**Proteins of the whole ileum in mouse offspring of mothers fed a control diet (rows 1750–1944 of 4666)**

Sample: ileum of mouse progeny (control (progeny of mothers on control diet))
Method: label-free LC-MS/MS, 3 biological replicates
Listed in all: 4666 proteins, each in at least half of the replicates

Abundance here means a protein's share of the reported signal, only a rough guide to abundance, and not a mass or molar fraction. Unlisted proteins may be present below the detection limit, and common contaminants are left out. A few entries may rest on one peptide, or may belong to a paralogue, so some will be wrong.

1750. Snu13, NHP2-like protein 1 [Q9D0T1] | 46 ppm
1751. Usp4, Ubiquitin carboxyl-terminal hydrolase 4 [P35123] | 46 ppm
1752. Mtap, S-methyl-5'-thioadenosine phosphorylase [Q9CQ65] | 46 ppm
1753. Lclat1, Lysocardiolipin acyltransferase 1 [Q3UN02] | 46 ppm
1754. Mtm1, Myotubularin [Q9Z2C5] | 46 ppm
1755. Pds5a, Sister chromatid cohesion protein PDS5 homolog A [Q6A026] | 46 ppm
1756. Itgav, Integrin alpha-V [P43406] | 46 ppm
1757. Dock2, Dedicator of cytokinesis protein 2 [Q8C3J5] | 46 ppm
1758. Nudt2, Bis(5'-nucleosyl)-tetraphosphatase [asymmetrical] [P56380] | 46 ppm
1759. Tbrg4, FAST kinase domain-containing protein 4 [Q91YM4] | 46 ppm
1760. Cask, Peripheral plasma membrane protein CASK [O70589] | 46 ppm
1761. Hnf4g, Hepatocyte nuclear factor 4-gamma [Q9WUU6] | 46 ppm
1762. Xpo7, Exportin-7 [Q9EPK7] | 46 ppm
1763. Slc44a4, Choline transporter-like protein 4 [Q91VA1] | 46 ppm
1764. Abr, Active breakpoint cluster region-related protein [Q5SSL4] | 46 ppm
1765. Cul5, Cullin-5 [Q9D5V5] | 45 ppm
1766. Nipsnap3b, Protein NipSnap homolog 3B [Q9CQE1] | 45 ppm
1767. Ifi30, Gamma-interferon-inducible lysosomal thiol reductase [Q9ESY9] | 45 ppm
1768. Itga5, Integrin alpha-5 [P11688] | 45 ppm
1769. Nipsnap2, Protein NipSnap homolog 2 [O55126] | 45 ppm
1770. Tpd52l2, Tumor protein D54 [Q9CYZ2] | 45 ppm
1771. Eif4h, Eukaryotic translation initiation factor 4H [Q9WUK2] | 45 ppm
1772. Cela2a, Chymotrypsin-like elastase family member 2A [P05208] | 45 ppm
1773. Naa25, N-alpha-acetyltransferase 25, NatB auxiliary subunit [Q8BWZ3] | 45 ppm
1774. Dhfr, Dihydrofolate reductase [P00375] | 45 ppm
1775. Tmsb4x, Thymosin beta-4 [P20065] | 45 ppm
1776. Tmem109, Voltage-gated monoatomic cation channel TMEM109 [Q3UBX0] | 45 ppm
1777. Mydgf, Myeloid-derived growth factor [Q9CPT4] | 45 ppm
1778. Dynll1, Dynein light chain 1, cytoplasmic [P63168] | 45 ppm
1779. Slc33a1, Acetyl-coenzyme A transporter 1 [Q99J27] | 45 ppm
1780. S100a11, Protein S100-A11 [P50543] | 45 ppm
1781. Lrrc40, Leucine-rich repeat-containing protein 40 [Q9CRC8] | 45 ppm
1782. Ptgfrn, Prostaglandin F2 receptor negative regulator [Q9WV91] | 45 ppm
1783. Rbmxl1, RNA binding motif protein, X-linked-like-1 [Q91VM5] | 45 ppm
1784. Rab3d, Ras-related protein Rab-3D [P35276] | 44 ppm
1785. Gsta3, Glutathione S-transferase A3 [P30115] | 44 ppm
1786. Acot8, Acyl-coenzyme A thioesterase 8 [P58137] | 44 ppm
1787. Sdf2l1, Stromal cell-derived factor 2-like protein 1 [Q9ESP1] | 44 ppm
1788. Tomm20, Mitochondrial import receptor subunit TOM20 homolog [Q9DCC8] | 44 ppm
1789. Kpna3, Importin subunit alpha-4 [O35344] | 44 ppm
1790. M6pr, Cation-dependent mannose-6-phosphate receptor [P24668] | 44 ppm
1791. Rragc, Ras-related GTP-binding protein C [Q99K70] | 44 ppm
1792. Atp6v1h, V-type proton ATPase subunit H [Q8BVE3] | 44 ppm
1793. Abhd1, Protein ABHD1 [Q9QZC8] | 44 ppm
1794. Ap2s1, AP-2 complex subunit sigma [P62743] | 44 ppm
1795. Slc7a8, Large neutral amino acids transporter small subunit 2 [Q9QXW9] | 44 ppm
1796. Cdc5l, Cell division cycle 5-like protein [Q6A068] | 44 ppm
1797. Tsnax, Translin-associated protein X [Q9QZE7] | 44 ppm
1798. Pmpcb, Mitochondrial-processing peptidase subunit beta [Q9CXT8] | 44 ppm
1799. Vamp3, Vesicle-associated membrane protein 3 [P63024] | 44 ppm
1800. Pygm, Glycogen phosphorylase, muscle form [Q9WUB3] | 44 ppm
1801. Cfb, Complement factor B [P04186] | 44 ppm
1802. Srsf5, Serine/arginine-rich splicing factor 5 [O35326] | 44 ppm
1803. Arhgef16, Rho guanine nucleotide exchange factor 16 [Q3U5C8] | 43 ppm
1804. Idi1, Isopentenyl-diphosphate Delta-isomerase 1 [P58044] | 43 ppm
1805. Lsm2, U6 snRNA-associated Sm-like protein LSm2 [O35900] | 43 ppm
1806. Tmx1, Thioredoxin-related transmembrane protein 1 [Q8VBT0] | 43 ppm
1807. Tial1, Nucleolysin TIAR [P70318] | 43 ppm
1808. Tmlhe, Trimethyllysine dioxygenase, mitochondrial [Q91ZE0] | 43 ppm
1809. Fam135a, Protein FAM135A [Q6NS59] | 43 ppm
1810. Lsm6, U6 snRNA-associated Sm-like protein LSm6 [P62313] | 43 ppm
1811. Tbl2, Transducin beta-like protein 2 [Q9R099] | 43 ppm
1812. Pdhx, Pyruvate dehydrogenase protein X component, mitochondrial [Q8BKZ9] | 43 ppm
1813. Rap1a, Ras-related protein Rap-1A [P62835] | 43 ppm
1814. Tep1, Telomerase protein component 1 [P97499] | 43 ppm
1815. Hagh, Hydroxyacylglutathione hydrolase, mitochondrial [Q99KB8] | 43 ppm
1816. Mob1b, MOB kinase activator 1B [Q8BPB0] | 43 ppm
1817. Vps35l, VPS35 endosomal protein-sorting factor-like [Q8BWQ6] | 42 ppm
1818. Fnta, Protein farnesyltransferase/geranylgeranyltransferase type-1 subunit alpha [Q61239] | 42 ppm
1819. Abhd12, Lysophosphatidylserine lipase ABHD12 [Q99LR1] | 42 ppm
1820. Abcf2, ATP-binding cassette sub-family F member 2 [Q99LE6] | 42 ppm
1821. Ergic1, Endoplasmic reticulum-Golgi intermediate compartment protein 1 [Q9DC16] | 42 ppm
1822. Ndrg1, Protein NDRG1 [Q62433] | 42 ppm
1823. Tram1, Translocating chain-associated membrane protein 1 [Q91V04] | 42 ppm
1824. Tor1aip2, Torsin-1A-interacting protein 2 [Q8BYU6] | 42 ppm
1825. Carmil1, F-actin-uncapping protein LRRC16A [Q6EDY6] | 42 ppm
1826. Chmp3, Charged multivesicular body protein 3 [Q9CQ10] | 42 ppm
1827. Slc25a45, Solute carrier family 25 member 45 [Q8CFJ7] | 42 ppm
1828. Dnaja3, DnaJ homolog subfamily A member 3, mitochondrial [Q99M87] | 42 ppm
1829. Tpp1, Tripeptidyl-peptidase 1 [O89023] | 42 ppm
1830. Cnn3, Calponin-3 [Q9DAW9] | 42 ppm
1831. Ufsp2, Ufm1-specific protease 2 [Q99K23] | 42 ppm
1832. Ogt, UDP-N-acetylglucosamine--peptide N-acetylglucosaminyltransferase 110 kDa subunit [Q8CGY8] | 42 ppm
1833. Reg3b, Regenerating islet-derived protein 3-beta [P35230] | 42 ppm
1834. Defa5, Alpha-defensin 5 [P28312] | 42 ppm
1835. Srpra, Signal recognition particle receptor subunit alpha [Q9DBG7] | 41 ppm
1836. F11r, Junctional adhesion molecule A [O88792] | 41 ppm
1837. Cyp4v2, Cytochrome P450 4V2 [Q9DBW0] | 41 ppm
1838. Urod, Uroporphyrinogen decarboxylase [P70697] | 41 ppm
1839. Nudt16, U8 snoRNA-decapping enzyme [Q6P3D0] | 41 ppm
1840. Rab4a, Ras-related protein Rab-4A [P56371] | 41 ppm
1841. Mt-Cyb, Cytochrome b [P00158] | 41 ppm
1842. Slc26a6, Solute carrier family 26 member 6 [Q8CIW6] | 41 ppm
1843. Kras, GTPase KRas [P32883] | 41 ppm
1844. Sephs2, Selenide, water dikinase 2 [P97364] | 41 ppm
1845. Mms19, MMS19 nucleotide excision repair protein homolog [Q9D071] | 41 ppm
1846. Nrdc, Nardilysin [Q8BHG1] | 41 ppm
1847. Atp1b3, Sodium/potassium-transporting ATPase subunit beta-3 [P97370] | 41 ppm
1848. Snrnp40, U5 small nuclear ribonucleoprotein 40 kDa protein [Q6PE01] | 41 ppm
1849. Mrpl4, Large ribosomal subunit protein uL4m [Q9DCU6] | 41 ppm
1850. S100a6, Protein S100-A6 [P14069] | 41 ppm
1851. Agpat2, 1-acyl-sn-glycerol-3-phosphate acyltransferase beta [Q8K3K7] | 41 ppm
1852. Vps45, Vacuolar protein sorting-associated protein 45 [P97390] | 41 ppm
1853. Scrib, Protein scribble homolog [Q80U72] | 41 ppm
1854. Thoc2, THO complex subunit 2 [B1AZI6] | 41 ppm
1855. Mtmr11, Myotubularin-related protein 11 [Q3V1L6] | 41 ppm
1856. Fen1, Flap endonuclease 1 [P39749] | 40 ppm
1857. Birc6, Dual E2 ubiquitin-conjugating enzyme/E3 ubiquitin-protein ligase BIRC6 [O88738] | 40 ppm
1858. Tiprl, TIP41-like protein [Q8BH58] | 40 ppm
1859. Hm13, Signal peptide peptidase [Q9D8V0] | 40 ppm
1860. Tln2, Talin-2 [Q71LX4] | 40 ppm
1861. Rap2c, Ras-related protein Rap-2c [Q8BU31] | 40 ppm
1862. Mrpl37, Large ribosomal subunit protein mL37 [Q921S7] | 40 ppm
1863. Ndufs5, NADH dehydrogenase [ubiquinone] iron-sulfur protein 5 [Q99LY9] | 40 ppm
1864. Apoh, Beta-2-glycoprotein 1 [Q01339] | 40 ppm
1865. Lims1, LIM and senescent cell antigen-like-containing domain protein 1 [Q99JW4] | 40 ppm
1866. Hmgcs2, Hydroxymethylglutaryl-CoA synthase, mitochondrial [P54869] | 40 ppm
1867. Parp3, Protein mono-ADP-ribosyltransferase PARP3 [Q3ULW8] | 40 ppm
1868. Hacd3, Very-long-chain (3R)-3-hydroxyacyl-CoA dehydratase 3 [Q8K2C9] | 40 ppm
1869. Cers2, Ceramide synthase 2 [Q924Z4] | 40 ppm
1870. Sumo3, Small ubiquitin-related modifier 3 [Q9Z172] | 40 ppm
1871. Gltp, Glycolipid transfer protein [Q9JL62] | 40 ppm
1872. Kif5c, Kinesin heavy chain isoform 5C [P28738] | 40 ppm
1873. Atp6v0d1, V-type proton ATPase subunit d 1 [P51863] | 40 ppm
1874. Ppp2r2a, Serine/threonine-protein phosphatase 2A 55 kDa regulatory subunit B alpha isoform [Q6P1F6] | 40 ppm
1875. Scyl2, SCY1-like protein 2 [Q8CFE4] | 40 ppm
1876. Hmox2, Heme oxygenase 2 [O70252] | 40 ppm
1877. Eci2, Enoyl-CoA delta isomerase 2 [Q9WUR2] | 39 ppm
1878. Elmo1, Engulfment and cell motility protein 1 [Q8BPU7] | 39 ppm
1879. Stom, Stomatin [P54116] | 39 ppm
1880. Bzw2, eIF5-mimic protein 1 [Q91VK1] | 39 ppm
1881. Sgip1, SH3-containing GRB2-like protein 3-interacting protein 1 [Q8VD37] | 39 ppm
1882. Dgka, Diacylglycerol kinase alpha [O88673] | 39 ppm
1883. Drg2, Developmentally-regulated GTP-binding protein 2 [Q9QXB9] | 39 ppm
1884. Mrps30, Large ribosomal subunit protein mL65 [Q9D0G0] | 39 ppm
1885. Ggt5, Glutathione hydrolase 5 proenzyme [Q9Z2A9] | 39 ppm
1886. Farp1, FERM, ARHGEF and pleckstrin domain-containing protein 1 [F8VPU2] | 39 ppm
1887. Ctps2, CTP synthase 2 [P70303] | 39 ppm
1888. Defa-rs2, Alpha-defensin-related sequence 2 [P17534] | 39 ppm
1889. Rab25, Ras-related protein Rab-25 [Q9WTL2] | 39 ppm
1890. Auh, Methylglutaconyl-CoA hydratase, mitochondrial [Q9JLZ3] | 39 ppm
1891. Engase, Cytosolic endo-beta-N-acetylglucosaminidase [Q8BX80] | 39 ppm
1892. Ppp2r5a, Serine/threonine-protein phosphatase 2A 56 kDa regulatory subunit alpha isoform [Q6PD03] | 38 ppm
1893. Memo1, Protein MEMO1 [Q91VH6] | 38 ppm
1894. Apoe, Apolipoprotein E [P08226] | 38 ppm
1895. Ddx19a, ATP-dependent RNA helicase DDX19A [Q61655] | 38 ppm
1896. Tpr, Nucleoprotein TPR [F6ZDS4] | 38 ppm
1897. Rprd1b, Regulation of nuclear pre-mRNA domain-containing protein 1B [Q9CSU0] | 38 ppm
1898. Thnsl2, Threonine synthase-like 2 [Q80W22] | 38 ppm
1899. Sf1, Splicing factor 1 [Q64213] | 38 ppm
1900. Rsl1d1, Ribosomal L1 domain-containing protein 1 [Q8BVY0] | 38 ppm
1901. Supt5h, Transcription elongation factor SPT5 [O55201] | 38 ppm
1902. Gpx3, Glutathione peroxidase 3 [P46412] | 38 ppm
1903. Ptgis, Prostacyclin synthase [O35074] | 38 ppm
1904. Nln, Neurolysin, mitochondrial [Q91YP2] | 38 ppm
1905. Sfxn3, Sideroflexin-3 [Q91V61] | 38 ppm
1906. Fam98b, Protein FAM98B [Q80VD1] | 38 ppm
1907. Ermp1, Endoplasmic reticulum metallopeptidase 1 [Q3UVK0] | 38 ppm
1908. Pycr2, Pyrroline-5-carboxylate reductase 2 [Q922Q4] | 38 ppm
1909. Fga, Fibrinogen alpha chain [E9PV24] | 38 ppm
1910. Ddi2, Protein DDI1 homolog 2 [A2ADY9] | 38 ppm
1911. Prpf6, Pre-mRNA-processing factor 6 [Q91YR7] | 38 ppm
1912. Mal2, Protein MAL2 [Q8BI08] | 37 ppm
1913. Plvap, Plasmalemma vesicle-associated protein [Q91VC4] | 37 ppm
1914. Nhlrc2, NHL repeat-containing protein 2 [Q8BZW8] | 37 ppm
1915. Cd151, CD151 antigen [O35566] | 37 ppm
1916. Itga7, Integrin alpha-7 [Q61738] | 37 ppm
1917. Dcun1d1, DCN1-like protein 1 [Q9QZ73] | 37 ppm
1918. Cnpy2, Protein canopy homolog 2 [Q9QXT0] | 37 ppm
1919. Rnasel, 2-5A-dependent ribonuclease [Q05921] | 37 ppm
1920. Sf3a2, Splicing factor 3A subunit 2 [Q62203] | 37 ppm
1921. Gak, Cyclin-G-associated kinase [Q99KY4] | 37 ppm
1922. Tcerg1, Transcription elongation regulator 1 [Q8CGF7] | 37 ppm
1923. Cd74, H-2 class II histocompatibility antigen gamma chain [P04441] | 37 ppm
1924. Sgcd, Delta-sarcoglycan [P82347] | 37 ppm
1925. Tbcb, Tubulin-folding cofactor B [Q9D1E6] | 37 ppm
1926. Ugt2b17, UDP-glucuronosyltransferase 2B17 [P17717] | 37 ppm
1927. Tpk1, Thiamine pyrophosphokinase 1 [Q9R0M5] | 37 ppm
1928. Fahd2a, Oxaloacetate tautomerase Fahd2a, mitochondrial [Q3TC72] | 37 ppm
1929. Fam114a2, Protein FAM114A2 [Q8VE88] | 37 ppm
1930. Dglucy, D-glutamate cyclase, mitochondrial [Q8BH86] | 37 ppm
1931. Rab21, Ras-related protein Rab-21 [P35282] | 37 ppm
1932. Reep5, Receptor expression-enhancing protein 5 [Q60870] | 37 ppm
1933. Sart3, Spliceosome associated factor 3, U4/U6 recycling protein [Q9JLI8] | 37 ppm
1934. Prpf4, U4/U6 small nuclear ribonucleoprotein Prp4 [Q9DAW6] | 36 ppm
1935. Snx7, Sorting nexin-7 [Q9CY18] | 36 ppm
1936. Rer1, Protein RER1 [Q9CQU3] | 36 ppm
1937. Ap1m1, AP-1 complex subunit mu-1 [P35585] | 36 ppm
1938. Pafah1b2, Platelet-activating factor acetylhydrolase IB subunit alpha2 [Q61206] | 36 ppm
1939. Sar1a, Small COPII coat GTPase SAR1A [P36536] | 36 ppm
1940. Man2b1, Lysosomal alpha-mannosidase [O09159] | 36 ppm
1941. Rbm14, RNA-binding protein 14 [Q8C2Q3] | 36 ppm
1942. Ppm1b, Protein phosphatase 1B [P36993] | 36 ppm
1943. Ttr, Transthyretin [P07309] | 36 ppm
1944. Tbcd, Tubulin-specific chaperone D [Q8BYA0] | 36 ppm